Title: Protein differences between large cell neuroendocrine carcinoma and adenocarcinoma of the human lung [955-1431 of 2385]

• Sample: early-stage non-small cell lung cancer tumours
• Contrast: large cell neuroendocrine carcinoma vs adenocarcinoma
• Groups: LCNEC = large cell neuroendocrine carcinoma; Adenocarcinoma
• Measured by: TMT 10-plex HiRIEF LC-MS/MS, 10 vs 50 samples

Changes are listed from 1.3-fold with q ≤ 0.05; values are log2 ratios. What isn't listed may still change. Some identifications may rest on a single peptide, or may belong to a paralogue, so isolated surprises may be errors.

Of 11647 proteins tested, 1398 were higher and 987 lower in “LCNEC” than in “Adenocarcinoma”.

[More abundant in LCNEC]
• ZBTB33 – Transcriptional regulator Kaiso: +0.8
• LCORL – ligand dependent nuclear receptor corepressor like: +0.8
• PRP4K – Serine/threonine-protein kinase PRP4 homolog: +0.8
• KHDRBS3 – KH domain-containing, RNA-binding, signal transduction-associated protein 3: +0.8
• IGF2BP3 – Insulin-like growth factor 2 mRNA-binding protein 3: +0.8
• NT5DC2 – 5'-nucleotidase domain-containing protein 2: +0.8
• EHMT1 – Histone-lysine N-methyltransferase EHMT1: +0.8
• ZNF326 – DBIRD complex subunit ZNF326: +0.8
• HAUS1 – HAUS augmin-like complex subunit 1: +0.8
• ZSCAN5A – zinc finger and SCAN domain containing 5A: +0.8
• ZCCHC3 – Zinc finger CCHC domain-containing protein 3: +0.8
• ZKSCAN1 – Zinc finger protein with KRAB and SCAN domains 1: +0.8
• KDM3A – Lysine-specific demethylase 3A: +0.8
• RBBP4 – Histone-binding protein RBBP4: +0.8
• BLM – RecQ-like DNA helicase BLM: +0.8
• ARG2 – Arginase-2, mitochondrial: +0.8
• MAD2L1 – Mitotic spindle assembly checkpoint protein MAD2A: +0.8
• NET1 – Neuroepithelial cell-transforming gene 1 protein: +0.8
• RFC4 – Replication factor C subunit 4: +0.8
• PCGF1 – Polycomb group RING finger protein 1: +0.8
• CEP72 – Centrosomal protein of 72 kDa: +0.8
• ARID2 – AT-rich interactive domain-containing protein 2: +0.8
• TAF2 – TATA-box binding protein associated factor 2: +0.8
• TMEM106C – transmembrane protein 106C: +0.8
• NPAT – Protein NPAT: +0.8
• ORC1 – Origin recognition complex subunit 1: +0.8
• KMT2A – Histone-lysine N-methyltransferase 2A: +0.8
• NT5DC3 – 5'-nucleotidase domain-containing protein 3: +0.8
• SPDL1 – Protein Spindly: +0.8
• HIRIP3 – HIRA-interacting protein 3: +0.8
• E2F3 – Transcription factor E2F3: +0.8
• PHC1 – polyhomeotic homolog 1: +0.8
• MAZ – Myc-associated zinc finger protein: +0.8
• DNA2 – DNA replication ATP-dependent helicase/nuclease DNA2: +0.8
• FAM76B – Protein FAM76B: +0.8
• MPP2 – membrane palmitoylated protein 2: +0.8
• MBTD1 – MBT domain-containing protein 1: +0.8
• C2CD4C – C2 calcium-dependent domain-containing protein 4C: +0.8
• CDK1 – Cyclin-dependent kinase 1: +0.8
• PATZ1 – POZ-, AT hook-, and zinc finger-containing protein 1: +0.8
• PACC1 – Proton-activated chloride channel: +0.8
• CWC22 – Pre-mRNA-splicing factor CWC22 homolog: +0.8
• STRBP – Spermatid perinuclear RNA-binding protein: +0.8
• PM20D2 – Xaa-Arg dipeptidase: +0.8
• TEAD1 – Transcriptional enhancer factor TEF-1: +0.8
• VEZF1 – vascular endothelial zinc finger 1: +0.8
• ICA1L – islet cell autoantigen 1 like: +0.8
• SFRP1 – Secreted frizzled-related protein 1: +0.8
• SPAG5 – Sperm-associated antigen 5: +0.7
• ATAD2B – ATPase family AAA domain-containing protein 2B: +0.7
• KDM7A – Lysine-specific demethylase 7A: +0.7
• SRRM1 – Serine/arginine repetitive matrix protein 1: +0.7
• SOX9 – Transcription factor SOX-9: +0.7
• ZNF836 – zinc finger protein 836: +0.7
• TSPYL5 – Testis-specific Y-encoded-like protein 5: +0.7
• FAM76A – Protein FAM76A: +0.7
• PARP2 – poly(ADP-ribose) polymerase 2: +0.7
• CEBPG – CCAAT/enhancer-binding protein gamma: +0.7
• CECR2 – Chromatin remodeling regulator CECR2: +0.7
• ZC3H8 – zinc finger CCCH-type containing 8: +0.7
• FIRRM – FIGNL1-interacting regulator of recombination and mitosis: +0.7
• THAP12 – 52 kDa repressor of the inhibitor of the protein kinase: +0.7
• PBRM1 – Protein polybromo-1: +0.7
• CHTF8 – chromosome transmission fidelity factor 8: +0.7
• TRIM33 – E3 ubiquitin-protein ligase TRIM33: +0.7
• ANKRD11 – Ankyrin repeat domain-containing protein 11: +0.7
• HMCES – Abasic site processing protein HMCES: +0.7
• POLD3 – DNA polymerase delta subunit 3: +0.7
• PGAM2 – Phosphoglycerate mutase 2: +0.7
• RERE – Arginine-glutamic acid dipeptide repeats protein: +0.7
• AACS – Acetoacetyl-CoA synthetase: +0.7
• PHF20 – PHD finger protein 20: +0.7
• WRNIP1 – ATPase WRNIP1: +0.7
• KDM4C – Lysine-specific demethylase 4C: +0.7
• DCLK1 – Serine/threonine-protein kinase DCLK1: +0.7
• PODXL2 – Podocalyxin-like protein 2: +0.7
• PRTFDC1 – Phosphoribosyltransferase domain-containing protein 1: +0.7
• SMARCE1 – SWI/SNF related, matrix associated, actin dependent regulator of chromatin, subfamily e, member 1: +0.7
• BCOR – BCL-6 corepressor: +0.7
• PCGF2 – Polycomb group RING finger protein 2: +0.7
• TRIM24 – Transcription intermediary factor 1-alpha: +0.7
• IWS1 – Protein IWS1 homolog: +0.7
• NUAK1 – NUAK family SNF1-like kinase 1: +0.7
• PIPOX – Peroxisomal sarcosine oxidase: +0.7
• YBX2 – Y-box-binding protein 2: +0.7
• WIZ – Protein Wiz: +0.7
• KDM1A – Lysine-specific histone demethylase 1A: +0.7
• CDKAL1 – Threonylcarbamoyladenosine tRNA methylthiotransferase: +0.7
• ZNF740 – Zinc finger protein 740: +0.7
• BRD3 – Bromodomain-containing protein 3: +0.7
• IGFBP5 – Insulin-like growth factor-binding protein 5: +0.7
• FGD1 – FYVE, RhoGEF and PH domain-containing protein 1: +0.7
• CMSS1 – Protein CMSS1: +0.7
• CDK2 – Cyclin-dependent kinase 2: +0.7
• CCNE1 – cyclin E1: +0.7
• DSN1 – Kinetochore-associated protein DSN1 homolog: +0.7
• MYC – Myc proto-oncogene protein: +0.7
• HMGB3 – High mobility group protein B3: +0.7
• ZFHX3 – Zinc finger homeobox protein 3: +0.7
• ZWINT – Outer kinetochore KNL1 complex subunit ZWINT: +0.7
• MTCL2 – Microtubule cross-linking factor 2: +0.7
• PNMA8A – Paraneoplastic antigen-like protein 8A: +0.7
• PARP1 – Poly [ADP-ribose] polymerase 1: +0.7
• FOXK2 – Forkhead box protein K2: +0.7
• CEP78 – Centrosomal protein of 78 kDa: +0.7
• PCBP3 – poly(rC) binding protein 3: +0.7
• RFWD3 – E3 ubiquitin-protein ligase RFWD3: +0.7
• AKT3 – RAC-gamma serine/threonine-protein kinase: +0.7
• AEBP2 – Zinc finger protein AEBP2: +0.7
• ZSCAN30 – Zinc finger and SCAN domain-containing protein 30: +0.7
• DSCC1 – Sister chromatid cohesion protein DCC1: +0.7
• UCK2 – Uridine-cytidine kinase 2: +0.7
• CRACDL – CRACD-like protein: +0.7
• WDR5B – WD repeat-containing protein 5B: +0.7
• CBX1 – Chromobox protein homolog 1: +0.7
• CHST1 – Carbohydrate sulfotransferase 1: +0.7
• MARCKSL1 – MARCKS-related protein: +0.7
• TFCP2L1 – Transcription factor CP2-like protein 1: +0.7
• RFC3 – Replication factor C subunit 3: +0.7
• HTATSF1 – 17S U2 SnRNP complex component HTATSF1: +0.7
• SOX13 – Transcription factor SOX-13: +0.7
• HAUS6 – HAUS augmin-like complex subunit 6: +0.7
• SAMD1 – sterile alpha motif domain containing 1: +0.7
• SLBP – Histone RNA hairpin-binding protein: +0.7
• TTC32 – Tetratricopeptide repeat protein 32: +0.7
• CTR9 – RNA polymerase-associated protein CTR9 homolog: +0.7
• RFC5 – Replication factor C subunit 5: +0.7
• CHD8 – Chromodomain-helicase-DNA-binding protein 8: +0.7
• BCL7A – B-cell CLL/lymphoma 7 protein family member A: +0.7
• NCBP1 – Nuclear cap-binding protein subunit 1: +0.7
• ELF2 – ETS-related transcription factor Elf-2: +0.7
• RSBN1 – round spermatid basic protein 1: +0.7
• LRRC75A – Leucine-rich repeat-containing protein 75A: +0.7
• PPP1R3E – Protein phosphatase 1 regulatory subunit 3E: +0.7
• DYNC1I1 – Cytoplasmic dynein 1 intermediate chain 1: +0.7
• ZBTB5 – Zinc finger and BTB domain-containing protein 5: +0.7
• ALKBH5 – RNA demethylase ALKBH5: +0.7
• TENM3 – Teneurin-3: +0.7
• PLCB4 – 1-phosphatidylinositol 4,5-bisphosphate phosphodiesterase beta-4: +0.7
• POLD2 – DNA polymerase delta subunit 2: +0.7
• PGAP1 – GPI inositol-deacylase: +0.7
• ENSP00000454241.1: +0.7
• HOOK3 – hook microtubule tethering protein 3: +0.7
• PPIG – Peptidyl-prolyl cis-trans isomerase G: +0.7
• SUPT16H – FACT complex subunit SPT16: +0.7
• ZNF513 – Zinc finger protein 513: +0.7
• PACSIN1 – Protein kinase C and casein kinase substrate in neurons protein 1: +0.7
• KAT7 – Histone acetyltransferase KAT7: +0.7
• DDX39A – ATP-dependent RNA helicase DDX39A: +0.7
• KDM2B – Lysine-specific demethylase 2B: +0.7
• JADE1 – Protein Jade-1: +0.7
• GPT2 – Alanine aminotransferase 2: +0.7
• KDM5B – Lysine-specific demethylase 5B: +0.7
• ZNF618 – zinc finger protein 618: +0.7
• MTERF2 – Transcription termination factor 2, mitochondrial: +0.7
• RLF – Zinc finger protein Rlf: +0.7
• SARM1 – NAD(+) hydrolase SARM1: +0.7
• ANLN – Anillin: +0.7
• TCF4 – transcription factor 4: +0.7
• NSD3 – Histone-lysine N-methyltransferase NSD3: +0.7
• FOXA2 – Hepatocyte nuclear factor 3-beta: +0.7
• TONSL – Tonsoku-like protein: +0.7
• RIC8B – Chaperone Ric-8B: +0.7
• ZNF48 – Zinc finger protein 48: +0.7
• MEN1 – Menin: +0.7
• NDUFA4L2 – NADH dehydrogenase [ubiquinone] 1 alpha subcomplex subunit 4-like 2: +0.7
• ADNP – Activity-dependent neuroprotector homeobox protein: +0.7
• DCAF16 – DDB1- and CUL4-associated factor 16: +0.7
• SERPINI1 – Neuroserpin: +0.7
• HAUS7 – HAUS augmin-like complex subunit 7: +0.7
• SLX4IP – Protein SLX4IP: +0.7
• GPSM2 – G-protein-signaling modulator 2: +0.7
• ZKSCAN8 – Zinc finger protein with KRAB and SCAN domains 8: +0.7
• PNMA1 – Paraneoplastic antigen Ma1: +0.7
• JARID2 – Protein Jumonji: +0.7
• HAUS4 – HAUS augmin-like complex subunit 4: +0.7
• CTNNAL1 – Alpha-catulin: +0.7
• RET – Proto-oncogene tyrosine-protein kinase receptor Ret: +0.7
• C6orf62 – Uncharacterized protein C6orf62: +0.7
• TUBE1 – Tubulin epsilon chain: +0.7
• KIAA1549 – UPF0606 protein KIAA1549: +0.7
• HAUS5 – HAUS augmin-like complex subunit 5: +0.7
• RAB9B – Ras-related protein Rab-9B: +0.7
• NIPBL – Nipped-B-like protein: +0.7
• KDM4A – Lysine-specific demethylase 4A: +0.7
• NASP – Nuclear autoantigenic sperm protein: +0.7
• TMEM47 – Transmembrane protein 47: +0.7
• BAZ2B – Bromodomain adjacent to zinc finger domain protein 2B: +0.7
• MARK1 – microtubule affinity regulating kinase 1: +0.7
• TOX – Thymocyte selection-associated high mobility group box protein TOX: +0.7
• RAP1GAP2 – Rap1 GTPase-activating protein 2: +0.7
• ZNF34 – zinc finger protein 34: +0.7
• SERGEF – Secretion-regulating guanine nucleotide exchange factor: +0.7
• MORF4L2 – Mortality factor 4-like protein 2: +0.7
• FOXP4 – forkhead box P4: +0.7
• HAUS3 – HAUS augmin-like complex subunit 3: +0.7
• CEP55 – Centrosomal protein of 55 kDa: +0.7
• GMPS – GMP synthase [glutamine-hydrolyzing]: +0.6
• XRCC2 – DNA repair protein XRCC2: +0.6
• BUB1B – Mitotic checkpoint serine/threonine-protein kinase BUB1 beta: +0.6
• ZC3H13 – Zinc finger CCCH domain-containing protein 13: +0.6
• BUD13 – BUD13 homolog: +0.6
• UBXN7 – UBX domain-containing protein 7: +0.6
• MPHOSPH9 – M-phase phosphoprotein 9: +0.6
• CALB1 – Calbindin: +0.6
• MAPT – Microtubule-associated protein tau: +0.6
• RPRD2 – Regulation of nuclear pre-mRNA domain-containing protein 2: +0.6
• NXT1 – NTF2-related export protein 1: +0.6
• EEIG2 – EEIG family member 2: +0.6
• KDM1B – lysine demethylase 1B: +0.6
• TBP – TATA-box binding protein: +0.6
• EHMT2 – Histone-lysine N-methyltransferase EHMT2: +0.6
• ZNF131 – Zinc finger protein 131: +0.6
• MAD2L2 – Mitotic spindle assembly checkpoint protein MAD2B: +0.6
• ZSWIM9 – Uncharacterized protein ZSWIM9: +0.6
• ATF1 – Cyclic AMP-dependent transcription factor ATF-1: +0.6
• ZNF142 – zinc finger protein 142: +0.6
• ZNF670 – Zinc finger protein 670: +0.6
• B3GNT5 – Lactosylceramide 1,3-N-acetyl-beta-D-glucosaminyltransferase: +0.6
• BRD4 – Bromodomain-containing protein 4: +0.6
• KIF20B – Kinesin-like protein KIF20B: +0.6
• TFAP4 – Transcription factor AP-4: +0.6
• USP27X – Ubiquitin carboxyl-terminal hydrolase 27: +0.6
• BRF2 – Transcription factor IIIB 50 kDa subunit: +0.6
• ZRANB2 – Zinc finger Ran-binding domain-containing protein 2: +0.6
• PHOSPHO2 – Pyridoxal phosphate phosphatase PHOSPHO2: +0.6
• VLDLR – very low density lipoprotein receptor: +0.6
• PCGF3 – Polycomb group RING finger protein 3: +0.6
• YAF2 – YY1-associated factor 2: +0.6
• CAPRIN2 – Caprin-2: +0.6
• FAM161A – Protein FAM161A: +0.6
• HSPBP1 – Hsp70-binding protein 1: +0.6
• KDM6A – Lysine-specific demethylase 6A: +0.6
• HNRNPA1 – Heterogeneous nuclear ribonucleoprotein A1: +0.6
• PTMA – prothymosin alpha: +0.6
• IPO8 – Importin-8: +0.6
• RSF1 – Remodeling and spacing factor 1: +0.6
• CPAP – Centrosomal P4.1-associated protein: +0.6
• HAUS2 – HAUS augmin-like complex subunit 2: +0.6

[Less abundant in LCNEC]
• DKK2 – Dickkopf-related protein 2: -0.5
• TRIP6 – Thyroid receptor-interacting protein 6: -0.5
• TMEM119 – Transmembrane protein 119: -0.5
• LYSMD3 – LysM and putative peptidoglycan-binding domain-containing protein 3: -0.5
• FAM151B – Protein FAM151B: -0.5
• PLIN3 – Perilipin-3: -0.5
• TMPRSS2 – Transmembrane protease serine 2: -0.5
• SFN – 14-3-3 protein sigma: -0.5
• FCGRT – IgG receptor FcRn large subunit p51: -0.5
• RRAD – GTP-binding protein RAD: -0.5
• RNASE1 – Ribonuclease pancreatic: -0.5
• ECHDC2 – Enoyl-CoA hydratase domain-containing protein 2, mitochondrial: -0.5
• COLEC12 – Collectin-12: -0.5
• KRTCAP3 – Keratinocyte-associated protein 3: -0.5
• THEM4 – Acyl-coenzyme A thioesterase THEM4: -0.5
• IPCEF1 – interaction protein for cytohesin exchange factors 1: -0.5
• AHNAK – Neuroblast differentiation-associated protein AHNAK: -0.5
• RAB11FIP5 – RAB11 family interacting protein 5: -0.5
• SRI – sorcin: -0.5
• FAM185A – Protein FAM185A: -0.5
• TSC22D3 – TSC22 domain family protein 3: -0.5
• SLC12A9 – Solute carrier family 12 member 9: -0.5
• ACAA1 – 3-ketoacyl-CoA thiolase, peroxisomal: -0.5
• WNT2 – Protein Wnt-2: -0.5
• TNFRSF10A – TNF receptor superfamily member 10a: -0.5
• CYSTM1 – Cysteine-rich and transmembrane domain-containing protein 1: -0.5
• SGSM3 – Small G protein signaling modulator 3: -0.5
• SPATS2L – SPATS2-like protein: -0.5
• C11orf96 – Uncharacterized protein C11orf96: -0.5
• MST1R – Macrophage-stimulating protein receptor: -0.5
• SEPT10 – septin 10: -0.5
• TMEM175 – Endosomal/lysosomal proton channel TMEM175: -0.5
• IL6ST – interleukin 6 signal transducer: -0.5
• DOCK5 – Dedicator of cytokinesis protein 5: -0.5
• TNS4 – Tensin-4: -0.5
• TLR2 – Toll-like receptor 2: -0.5
• FAM177A1 – Protein FAM177A1: -0.5
• ANXA5 – Annexin A5: -0.5
• ARL6IP5 – PRA1 family protein 3: -0.5
• SLC25A16 – Solute carrier family 25 member 16: -0.5
• PLLP – plasmolipin: -0.5
• ITGAV – Integrin alpha-V: -0.5
• TBC1D9B – TBC1 domain family member 9B: -0.5
• STEAP1 – STEAP1 protein: -0.5
• TMEM120A – transmembrane protein 120A: -0.5
• ACSF2 – Medium-chain acyl-CoA ligase ACSF2, mitochondrial: -0.5
• MICU1 – mitochondrial calcium uptake 1: -0.5
• PLCD1 – 1-phosphatidylinositol 4,5-bisphosphate phosphodiesterase delta-1: -0.5
• SYNC – Syncoilin: -0.5
• SH3TC1 – SH3 domain and tetratricopeptide repeat-containing protein 1: -0.5
• CPNE8 – Copine-8: -0.5
• CGNL1 – Cingulin-like protein 1: -0.5
• GFPT1 – Glutamine--fructose-6-phosphate aminotransferase [isomerizing] 1: -0.5
• CAPN2 – Calpain-2 catalytic subunit: -0.5
• CDH11 – Cadherin-11: -0.5
• MFSD10 – Major facilitator superfamily domain-containing protein 10: -0.5
• PHYKPL – 5-phosphohydroxy-L-lysine phospho-lyase: -0.5
• MAOB – Amine oxidase [flavin-containing] B: -0.5
• TBC1D30 – TBC1 domain family member 30: -0.5
• STOML1 – Stomatin-like protein 1: -0.5
• TMEM106B – Transmembrane protein 106B: -0.5
• ARHGDIB – Rho GDP-dissociation inhibitor 2: -0.5
• GOLM1 – Golgi membrane protein 1: -0.5
• TSPO – translocator protein: -0.5
• SGCD – Delta-sarcoglycan: -0.5
• PLPP1 – Phospholipid phosphatase 1: -0.5
• PCBD1 – Pterin-4-alpha-carbinolamine dehydratase: -0.5
• CST3 – Cystatin-C: -0.5
• AP1S3 – AP-1 complex subunit sigma-3: -0.5
• DHX32 – Putative pre-mRNA-splicing factor ATP-dependent RNA helicase DHX32: -0.5
• CYBRD1 – Plasma membrane ascorbate-dependent reductase CYBRD1: -0.5
• TUBA4A – Tubulin alpha-4A chain: -0.5
• AK2 – Adenylate kinase 2, mitochondrial: -0.5
• PRAM1 – PML-RARA-regulated adapter molecule 1: -0.5
• SLC25A43 – Solute carrier family 25 member 43: -0.5
• PAFAH2 – Platelet-activating factor acetylhydrolase 2, cytoplasmic: -0.5
• HGSNAT – Heparan-alpha-glucosaminide N-acetyltransferase: -0.5
• PRKG1 – cGMP-dependent protein kinase 1: -0.5
• CROT – Peroxisomal carnitine O-octanoyltransferase: -0.5
• S100A16 – Protein S100-A16: -0.5
• THSD7A – Thrombospondin type-1 domain-containing protein 7A: -0.5
• SGMS1 – Phosphatidylcholine:ceramide cholinephosphotransferase 1: -0.5
• FHOD1 – FH1/FH2 domain-containing protein 1: -0.5
• TMEM117 – Transmembrane protein 117: -0.5
• CNNM4 – Metal transporter CNNM4: -0.5
• RHPN1 – Rhophilin-1: -0.5
• VSIG4 – V-set and immunoglobulin domain-containing protein 4: -0.5
• LRP10 – Low-density lipoprotein receptor-related protein 10: -0.5
• PPP1R13L – RelA-associated inhibitor: -0.5
• SLC9A1 – Sodium/hydrogen exchanger 1: -0.5
• HLA-DMA – HLA class II histocompatibility antigen, DM alpha chain: -0.5
• MICALL2 – MICAL-like protein 2: -0.5
• CLIC3 – Chloride intracellular channel protein 3: -0.5
• PLXDC2 – Plexin domain-containing protein 2: -0.5
• FASTK – Fas-activated serine/threonine kinase: -0.5
• CD74 – HLA class II histocompatibility antigen gamma chain: -0.5
• CMC1 – COX assembly mitochondrial protein homolog: -0.5
• FNIP2 – Folliculin-interacting protein 2: -0.5
• SEL1L3 – Protein sel-1 homolog 3: -0.5
• ETFA – Electron transfer flavoprotein subunit alpha, mitochondrial: -0.5
• MSRB2 – Methionine-R-sulfoxide reductase B2, mitochondrial: -0.5
• SGSH – N-sulphoglucosamine sulphohydrolase: -0.5
• TKT – Transketolase: -0.5
• MICU2 – Calcium uptake protein 2, mitochondrial: -0.5
• ANXA11 – Annexin A11: -0.5
• TREM2 – Triggering receptor expressed on myeloid cells 2: -0.5
• PDE1B – phosphodiesterase 1B: -0.5
• QPRT – Nicotinate-nucleotide pyrophosphorylase [carboxylating]: -0.5
• MGAT4B – Alpha-1,3-mannosyl-glycoprotein 4-beta-N-acetylglucosaminyltransferase B: -0.5
• MAPKAPK3 – MAP kinase-activated protein kinase 3: -0.5
• ARL8B – ADP-ribosylation factor-like protein 8B: -0.5
• NBEAL1 – Neurobeachin-like protein 1: -0.5
• RUFY2 – RUN and FYVE domain-containing protein 2: -0.5
• MRC1 – Macrophage mannose receptor 1: -0.5
• BTD – Biotinidase: -0.5
• NRP1 – Neuropilin-1: -0.5
• FHIP1A – FHF complex subunit HOOK-interacting protein 1A: -0.5
• RAB31 – Ras-related protein Rab-31: -0.5
• BOK – Bcl-2-related ovarian killer protein: -0.5
• NPEPL1 – Probable aminopeptidase NPEPL1: -0.5
• ABHD11 – sn-1-specific diacylglycerol lipase ABHD11: -0.5
• OSBPL5 – Oxysterol-binding protein-related protein 5: -0.5
• CAMK2G – calcium/calmodulin dependent protein kinase II gamma: -0.5
• ALOX5 – Polyunsaturated fatty acid 5-lipoxygenase: -0.5
• CLN3 – CLN3, battenin: -0.5
• GSTM5 – Glutathione S-transferase Mu 5: -0.5
• OLFM1 – Noelin: -0.5
• GLUD1 – Glutamate dehydrogenase 1, mitochondrial: -0.5
• SIDT2 – SID1 transmembrane family member 2: -0.5
• MFSD8 – major facilitator superfamily domain containing 8: -0.5
• DUT – Deoxyuridine 5'-triphosphate nucleotidohydrolase, mitochondrial: -0.5
• RIPK3 – Receptor-interacting serine/threonine-protein kinase 3: -0.5
• STING1 – Stimulator of interferon genes protein: -0.5
• PUDP – Pseudouridine-5'-phosphatase: -0.5
• PDLIM2 – PDZ and LIM domain protein 2: -0.5
• FOSL2 – Fos-related antigen 2: -0.5
• MSN – Moesin: -0.5
• TNFSF12 – Tumor necrosis factor ligand superfamily member 12: -0.5
• FTH1 – Ferritin heavy chain: -0.5
• LYPLAL1 – Lysophospholipase-like protein 1: -0.5
• ST6GALNAC4 – ST6 N-acetylgalactosaminide alpha-2,6-sialyltransferase 4: -0.5
• DAAM2 – Disheveled-associated activator of morphogenesis 2: -0.5
• PDXK – Pyridoxal kinase: -0.5
• RAB37 – Ras-related protein Rab-37: -0.5
• RAB3IL1 – Guanine nucleotide exchange factor for Rab-3A: -0.5
• SULT1A3 – Sulfotransferase 1A3: -0.5
• PPP2R5A – Serine/threonine-protein phosphatase 2A 56 kDa regulatory subunit alpha isoform: -0.5
• C3orf33 – Protein C3orf33: -0.5
• ABCA6 – ATP-binding cassette sub-family A member 6: -0.5
• SLC39A1 – solute carrier family 39 member 1: -0.5
• TSPAN4 – tetraspanin 4: -0.5
• TOM1 – Target of Myb1 membrane trafficking protein: -0.5
• ARHGAP10 – Rho GTPase-activating protein 10: -0.5
• BCL9L – B-cell CLL/lymphoma 9-like protein: -0.5
• PYGL – Glycogen phosphorylase, liver form: -0.5
• NHSL3 – NHS-like protein 3: -0.5
• ITGA2 – Integrin alpha-2: -0.5
• GFUS – GDP-L-fucose synthase: -0.5
• MOXD1 – DBH-like monooxygenase protein 1: -0.5
• SLC20A2 – Sodium-dependent phosphate transporter 2: -0.5
• ANKMY2 – Ankyrin repeat and MYND domain-containing protein 2: -0.5
• HEXB – Beta-hexosaminidase subunit beta: -0.5
• YAP1 – Transcriptional coactivator YAP1: -0.5
• NAT1 – Arylamine N-acetyltransferase 1: -0.5
• RMDN3 – Regulator of microtubule dynamics protein 3: -0.5
• ERO1A – ERO1-like protein alpha: -0.5
• COMTD1 – Catechol O-methyltransferase domain-containing protein 1: -0.5
• CSTB – Cystatin-B: -0.5
• TMA7 – Translation machinery-associated protein 7: -0.5
• GAA – Lysosomal alpha-glucosidase: -0.5
• CNN2 – Calponin-2: -0.5
• ZDHHC7 – Palmitoyltransferase ZDHHC7: -0.5
• ARHGEF38 – Rho guanine nucleotide exchange factor 38: -0.5
• CCN5 – CCN family member 5: -0.5
• TANC2 – tetratricopeptide repeat, ankyrin repeat and coiled-coil containing 2: -0.5
• GNA14 – Guanine nucleotide-binding protein subunit alpha-14: -0.5
• LMNA – lamin A/C: -0.5
• TLN2 – Talin-2: -0.5
• BST1 – ADP-ribosyl cyclase/cyclic ADP-ribose hydrolase 2: -0.5
• TYROBP – TYRO protein tyrosine kinase binding protein: -0.5
• BET1 – BET1 homolog: -0.5
• TMEM165 – Putative divalent cation/proton antiporter TMEM165: -0.5
• RHCG – Ammonium transporter Rh type C: -0.5
• C7 – Complement component C7: -0.5
• LUM – Lumican: -0.5
• IVD – isovaleryl-CoA dehydrogenase: -0.5
• SRD5A3 – Polyprenal reductase: -0.5
• UBXN8 – UBX domain-containing protein 8: -0.5
• PROSER2 – Proline and serine-rich protein 2: -0.5
• MMAA – methylmalonic aciduria (cobalamin deficiency) cblA type: -0.5
• HACD4 – Very-long-chain (3R)-3-hydroxyacyl-CoA dehydratase 4: -0.5
• P2RX4 – P2X purinoceptor 4: -0.5
• MAP3K8 – Mitogen-activated protein kinase kinase kinase 8: -0.5
• TMEM168 – Transmembrane protein 168: -0.5
• MMP28 – Matrix metalloproteinase-28: -0.5
• FAM114A1 – Protein NOXP20: -0.5
• SLC38A10 – Solute carrier family 38 member 10: -0.5
• TMEM62 – transmembrane protein 62: -0.5
• CLTB – Clathrin light chain B: -0.5
• PLEKHB2 – Pleckstrin homology domain-containing family B member 2: -0.5
• TMEM87B – Transmembrane protein 87B: -0.5
• TBC1D2 – TBC1 domain family member 2A: -0.5
• SH3YL1 – SH3 domain-containing YSC84-like protein 1: -0.5
• MCEE – Methylmalonyl-CoA epimerase, mitochondrial: -0.5
• CPZ – Carboxypeptidase Z: -0.5
• YIPF2 – Yip1 domain family member 2: -0.5
• PPA2 – Inorganic pyrophosphatase 2, mitochondrial: -0.5
• RAPH1 – Ras-associated and pleckstrin homology domains-containing protein 1: -0.5
• COA6 – Cytochrome c oxidase assembly factor 6 homolog: -0.5
• C5AR1 – C5a anaphylatoxin chemotactic receptor 1: -0.5
• LRIG3 – Leucine-rich repeats and immunoglobulin-like domains protein 3: -0.5
• RRAS – Ras-related protein R-Ras: -0.5
• ETFDH – Electron transfer flavoprotein-ubiquinone oxidoreductase, mitochondrial: -0.5
• TGFBR2 – TGF-beta receptor type-2: -0.5
• DHX58 – ATP-dependent RNA helicase DHX58: -0.5
• HADHA – Trifunctional enzyme subunit alpha, mitochondrial: -0.5
• SVEP1 – Sushi, von Willebrand factor type A, EGF and pentraxin domain-containing protein 1: -0.5
• NT5E – 5'-nucleotidase: -0.5
• TNFRSF1A – Tumor necrosis factor receptor superfamily member 1A: -0.5
• C1GALT1C1 – C1GALT1-specific chaperone 1: -0.5
• DACT3 – Dapper homolog 3: -0.5
• TNFRSF14 – Tumor necrosis factor receptor superfamily member 14: -0.5
• PTTG1IP – PTTG1 interacting protein: -0.4
• ZYX – Zyxin: -0.4
• SELL – L-selectin: -0.4
• ZDHHC3 – Palmitoyltransferase ZDHHC3: -0.4
• SLC27A1 – Long-chain fatty acid transport protein 1: -0.4
• CD47 – Leukocyte surface antigen CD47: -0.4
• ARSD – Arylsulfatase D: -0.4
• BDH2 – Dehydrogenase/reductase SDR family member 6: -0.4
• TAGLN2 – Transgelin-2: -0.4
• SYTL3 – synaptotagmin like 3: -0.4
• BCAR3 – Breast cancer anti-estrogen resistance protein 3: -0.4
• TRIM34 – E3 ubiquitin-protein ligase TRIM34: -0.4
• CASP4 – Caspase-4: -0.4
• HS1BP3 – HCLS1-binding protein 3: -0.4
• CDNF – Cerebral dopamine neurotrophic factor: -0.4
• CSF1 – Macrophage colony-stimulating factor 1: -0.4